Spp2, Secreted phosphoprotein 24 in Mus musculus [Q8K1I3]

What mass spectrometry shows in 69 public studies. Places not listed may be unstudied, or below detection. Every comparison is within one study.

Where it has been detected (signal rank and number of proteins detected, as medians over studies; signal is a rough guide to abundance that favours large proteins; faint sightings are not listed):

amniotic fluid | rank 88 of 530 (1 study)
blood plasma | rank 170 of 460 (17 studies, middle half 150 to 200)
blood serum | rank 190 of 520 (5 studies, 120 to 280)
blood plasma (Mus musculus with Candida albicans) | rank 200 of 450 (1 study)
ascites | rank 430 of 1500 (2 studies, 170 to 680)
urine | rank 310 of 640 (3 studies, 160 to 1200)
thoracic aorta | rank 1400 of 7900 (1 study)
pancreatic islets | rank 1400 of 8500 (2 studies, 880 to 2000)
forepaw | rank 890 of 1800 (1 study)
synovial fluid | rank 960 of 2000 (1 study)
late 2-cell embryo | rank 1800 of 5200 (2 studies, 1600 to 2100)
late 1-cell embryo | rank 2600 of 5200 (2 studies, 2200 to 3000)
MII oocytes | rank 2800 of 5200 (2 studies, 2100 to 3500)
kidney | rank 3100 of 6300 (6 studies, 1800 to 3800)
kidney glomerulus | rank 4000 of 8800 (1 study)
cardiac outflow tract | rank 3900 of 6200 (1 study)
liver | rank 4700 of 8600 (5 studies, 4300 to 5500)
kidney tubules | rank 4300 of 6600 (1 study)
posterior presomitic mesoderm | rank 5000 of 7400 (1 study)

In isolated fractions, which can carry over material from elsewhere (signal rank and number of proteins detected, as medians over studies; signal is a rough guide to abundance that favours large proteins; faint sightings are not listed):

blood serum, depleted of abundant proteins | rank 22 of 740 (3 studies, 10 to 120)
blood serum, LDL | rank 46 of 400 (1 study)
blood serum, HDL | rank 100 of 610 (1 study)
blood serum, VLDL | rank 230 of 960 (1 study)
primary hepatocytes, culture medium | rank 430 of 2900 (1 study)

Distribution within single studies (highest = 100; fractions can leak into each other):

fractions of 4T1 cells: small extracellular vesicles 100, 2800 g pellet 6, large extracellular vesicles 5, motile vesicles 1

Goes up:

high-fat diet vs chow diet, both without exercise, in blood plasma of male C57BL/6J mice: 1.5-fold (n=11)
ischemia-reperfusion injury vs sham, both on control diet, in kidney of male mice: 2-fold (n=3)
DEN-induced tumor vs saline-treated liver, in mitochondria isolated from liver of adult C3H/HeJ mice: 4.3-fold (n=8)
CDAHFD vs regular chow, in liver of mice: 1.8-fold (n=6)
CCl4 vs olive oil control, in liver of male C57BL/6 mice: 2.9-fold (n=3)
hepatocyte-specific Atg7 knockout vs control, in cytoplasmic fraction of livers from 3-month-old C57BL/6 mice: 7.7-fold
hepatocyte Atg7 knockout with p62 S351A vs control, in cytoplasmic fraction of livers from 3-month-old C57BL/6 mice: 5.9-fold
bleomycin (21 days) vs PBS, in wild type, in lung of adult C57BL/6J mice: 1.3-fold (n=3)
Neisseria OMVs (50 µg/mL, 24 h) vs PBS, in mouse macrophages in culture: 6.4-fold (n=3)
poly(I:C) (10 µg/ml, 24 h) vs untrained, in macrophages differentiated in culture from mouse Hoxb8 progenitors with M-CSF: 1.5-fold (n=4)
cerulein-induced acute pancreatitis vs sham, in pancreas of mice: 2.4-fold (n=6)
cold (5 °C) vs thermoneutral (30 °C), 3 weeks, in subcutaneous white adipose tissue of male C57BL/6J mice: 2.1-fold (n=5)
proximal tubule megalin deletion vs Cre-negative control, before cardiac arrest and CPR, in 24 h urine collections from adult LRP2(fl/fl);apoE-Cre mice: 15-fold (n=2)

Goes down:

day 15 vs day 13, in amniotic fluid of mouse fetuses: 3.6-fold (n=3)
day 17 vs day 11, in amniotic fluid of mouse fetuses: 2.9-fold (n=3)
activated vs naive, in primary B cells from mouse lymph nodes: quantified only in Naive (n=3)
LPS and IL-4 (24 h) vs naive, in CD19+ B cells sorted from lymph nodes of adult C57BL/6 mice: 3.8-fold (n=3)
anti-CD40 (40 h) vs naive, in B cells purified from lymph nodes of adult C57BL/6 mice: 1.7-fold (n=3)
anti-CD40 + IL-4 (40 h) vs naive, in B cells purified from lymph nodes of adult C57BL/6 mice: quantified only in naive (n=3)
anti-IgM (40 h) vs naive, in B cells purified from lymph nodes of adult C57BL/6 mice: 4.9-fold (n=3)
anti-IgM + anti-CD40 (40 h) vs naive, in B cells purified from lymph nodes of adult C57BL/6 mice: quantified only in naive (n=3); this study has 2 more such comparisons
Candida albicans infection vs naive, in TCRα-deficient mice, in blood plasma of TCRα-deficient mice: 2.1-fold (n=6)
yeast infection (72 h) vs naive, in TCRα-knockout mice, in blood plasma of 8-week-old TCRα-knockout mice: 2-fold (n=6)
5 days after Trypanosoma brucei brucei infection vs before infection, in control Black mice, in blood plasma of C57BL/6 (Black) mice: 4.4-fold (n=4)
5 days after Trypanosoma brucei brucei infection vs before infection, in haptoglobin-knockout mice, in blood plasma of haptoglobin-knockout mice: 2.9-fold (n=4)
12 days after Trypanosoma brucei brucei infection vs before infection, in control Black mice, in blood plasma of C57BL/6 (Black) mice: 2.3-fold (n=3)
12 days after Trypanosoma brucei brucei infection vs before infection, in haptoglobin-knockout mice, in blood plasma of haptoglobin-knockout mice: 1.5-fold (n=3)
malaria-associated ARDS at 7 days post-infection vs uninfected control, in serum of adult male DBA/2 mice: 1.7-fold (n=4)
malaria-associated ARDS at 7 days post-infection vs uninfected control, in TCA/acetone-precipitated serum of adult male DBA/2 mice: 2.1-fold (n=4)
malaria-associated ARDS at 9 days post-infection vs uninfected control, in TCA/acetone-precipitated serum of adult male DBA/2 mice: 1.8-fold (n=4)
FOXK1 overexpression vs empty vector, both activated with CD3/CD28 for 24 h, in primary CD4+ T cells from mice transduced with a Foxk1 vector vs primary CD4+ T cells from mice transduced with an empty vector: 1.8-fold (n=4)
FOXK1 overexpression vs empty vector, both activated with CD3/CD28 for 48 h, in primary CD4+ T cells from mice transduced with a Foxk1 vector vs primary CD4+ T cells from mice transduced with an empty vector: 1.7-fold (n=4)
CYLD-deficient vs wild-type, day 3 of reprogramming, in mouse embryonic fibroblasts and early iPSC colonies during reprogramming with Yamanaka factors: 1.7-fold (n=3)
CYLD-deficient vs wild-type, day 4 of reprogramming, in mouse embryonic fibroblasts and early iPSC colonies during reprogramming with Yamanaka factors: 2.4-fold (n=3)
day 3 vs day 0 of reprogramming, CYLD-deficient, in mouse embryonic fibroblasts and early iPSC colonies during reprogramming with Yamanaka factors: 2.3-fold (n=3)
wild-type Citrobacter rodentium infection vs uninfected, in intestinal epithelial cells isolated from the colon of mice: 1.3-fold (n=2)
4 weeks vs 1 week of age, in kidney of C57BL/6J mice: 1.6-fold (n=10)
NPLC0393 vs no NPLC0393, both with CCl4, in liver of male C57BL/6 mice: 3.1-fold (n=3)
4 weeks vs 1 week of age, in liver of C57BL/6J mice: quantified only in 1 week (n=10)
p62 T352A knock-in vs p62 wild type, both with hepatocyte Atg7 knockout, in cytoplasmic fraction of livers from 3-month-old C57BL/6 mice: 3.8-fold

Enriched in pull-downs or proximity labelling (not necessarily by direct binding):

LysoTag lysosome IP vs mock IP, VPS35 D620N, in anti-HA pull-downs from immortalized mouse embryonic fibroblasts: 19-fold (n=6)
LysoTag lysosome IP vs mock IP, in anti-HA pull-downs from homozygous VPS35 D620N knock-in mouse embryonic fibroblasts: quantified only in DMSO lysosome IP (n=6)
LysoTag (L+) lysosome IP vs control (L-) IP, in lysosome immunoprecipitates from liver of adult mice: 91-fold (n=3)